# GEO08383p1 (Dmel\CG13065) in Drosophila melanogaster

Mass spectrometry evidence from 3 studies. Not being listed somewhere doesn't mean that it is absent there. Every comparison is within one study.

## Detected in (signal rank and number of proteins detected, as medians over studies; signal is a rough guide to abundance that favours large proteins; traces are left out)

head	no. 1600 of 5300 (1 study)

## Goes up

Lsp2 RNAi vs lacZ RNAi control, in adult female Drosophila melanogaster at day 4: 1.7x (n=6)

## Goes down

salm knockdown vs wild type, in indirect flight muscles of adult Drosophila melanogaster: 2.4x (n=2)

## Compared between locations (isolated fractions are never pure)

jump muscle vs flight muscle, in Drosophila melanogaster: 1.8x higher (n=2)